SM 40:0;O2

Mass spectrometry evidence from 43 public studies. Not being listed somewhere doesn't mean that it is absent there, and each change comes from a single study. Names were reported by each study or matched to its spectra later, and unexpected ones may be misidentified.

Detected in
- blood plasma (Homo sapiens) — 5 studies
- liver (Mus musculus) — 5 studies
- blood serum (Homo sapiens) — 2 studies
- brain (Mus musculus) — 2 studies
- basal ganglia (Mus musculus) — 2 studies
- cerebellum (Mus musculus) — 2 studies
- medulla (Mus musculus) — 2 studies
- midbrain (Mus musculus) — 2 studies
- pons (Mus musculus) — 2 studies
- thalamus (Mus musculus) — 2 studies
- heart (Mus musculus) — 2 studies
- blood plasma (Mus musculus) — 2 studies
- uterine flush (Bos taurus) — 1 study
- follicular fluid (Bos taurus) — 1 study
- duodenum (Canis lupus familiaris) — 1 study
- ileum (Canis lupus familiaris) — 1 study
- 17CM98 cells (Canis lupus familiaris) — 1 study
- Abram cells (Canis lupus familiaris) — 1 study
- Angus cells (Canis lupus familiaris) — 1 study
- Bliley cells (Canis lupus familiaris) — 1 study
- CML6M cells (Canis lupus familiaris) — 1 study
- CMT12 cells (Canis lupus familiaris) — 1 study
- CMT27 cells (Canis lupus familiaris) — 1 study
- CTAC cells (Canis lupus familiaris) — 1 study
- Cindy-HSA cells (Canis lupus familiaris) — 1 study
- D17 cells (Canis lupus familiaris) — 1 study
- DH82 cells (Canis lupus familiaris) — 1 study
- Den-HSA cells (Canis lupus familiaris) — 1 study
- Gracie cells (Canis lupus familiaris) — 1 study
- HMPOS cells (Canis lupus familiaris) — 1 study
- Kinsey cells (Canis lupus familiaris) — 1 study
- OS24 cells (Canis lupus familiaris) — 1 study
- OSA8 cells (Canis lupus familiaris) — 1 study
- PARKS cells (Canis lupus familiaris) — 1 study
- SB cells (Canis lupus familiaris) — 1 study
- Tyler1 cells (Canis lupus familiaris) — 1 study
- skeletal muscle (Danio rerio) — 1 study
- urine (Homo sapiens) — 1 study
- K562 cells (Homo sapiens) — 1 study
- tongue (Homo sapiens) — 1 study
- subcutaneous adipose tissue (Homo sapiens) — 1 study
- visceral adipose tissue (Homo sapiens) — 1 study
- liver (Homo sapiens) — 1 study
- 22Rv1 cells (Homo sapiens) — 1 study
- stool (Homo sapiens) — 1 study
- superior frontal white matter (Homo sapiens) — 1 study
- superior parietal white matter (Homo sapiens) — 1 study
- aortic valve (Homo sapiens) — 1 study
- MIA PaCa-2 cells (Homo sapiens) — 1 study
- RCC4 cells (Homo sapiens) — 1 study
- A549 cells (Homo sapiens) — 1 study
- brown adipose tissue (Mus musculus) — 1 study
- kidney (Mus musculus) — 1 study
- skeletal muscle (Mus musculus) — 1 study
- small intestine (Mus musculus) — 1 study
- proximal small intestine (Mus musculus) — 1 study
- distal small intestine (Mus musculus) — 1 study
- cerebral cortex (Mus musculus) — 1 study
- hippocampus (Mus musculus) — 1 study
- hypothalamus (Mus musculus) — 1 study
- olfactory bulb (Mus musculus) — 1 study
- lung airways (Mus musculus) — 1 study
- blood serum (Mus musculus) — 1 study
- blood serum (Mus musculus with Toxoplasma gondii) — 1 study
- liver tumor (Mus musculus) — 1 study
- CD8+ T cells (Mus musculus) — 1 study
- mPDAC1 cells (Mus musculus) — 1 study
- pancreatic tumor cancer cells (Mus musculus) — 1 study
- pancreatic cancer cells (Mus musculus) — 1 study
- cultured cells (Mycoplasma mycoides) — 1 study
- blood serum (Rattus norvegicus) — 1 study
- blood plasma (Rattus norvegicus) — 1 study
- fruit (Solanum lycopersicum) — 1 study

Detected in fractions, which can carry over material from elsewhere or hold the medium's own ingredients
- culture medium (Cricetulus griseus) — 1 study
- skeletal muscle, mitochondria (Mus musculus) — 1 study

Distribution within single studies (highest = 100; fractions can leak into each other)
- Mus musculus: medulla 100, pons 76, thalamus 28, cerebellum 23, down to hippocampus 5

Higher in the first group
- fibrotic vs mildly diseased section, in tricuspid aortic valve tissue from female patients with fibro-calcific aortic valve disease: 3.6-fold (n=6)
- calcific vs mildly diseased section, in tricuspid aortic valve tissue from female patients with fibro-calcific aortic valve disease: 3.7-fold (n=6)
- phosphoethanolamine (1 day) vs control medium, in activated OT-I CD8+ T cells from mice expanded in culture: 3.1-fold (n=5)
- phosphoethanolamine (3 days) vs control medium, in activated OT-I CD8+ T cells from mice expanded in culture: 6.6-fold (n=5)
- phosphoethanolamine (5 days) vs control medium, in activated OT-I CD8+ T cells from mice expanded in culture: 6.4-fold (n=5)

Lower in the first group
- obese vs lean, subcutaneous depot, in subcutaneous white adipose tissue pools from humans: 3.5-fold (n=3)
- obese vs lean, visceral depot, in visceral white adipose tissue pools from humans: 2.5-fold (n=3)

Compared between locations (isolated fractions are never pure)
- cerebellum vs cerebral cortex, in brain regions of 92-week-old wild-type C57BL/6N mice: 2.1-fold higher (n=16)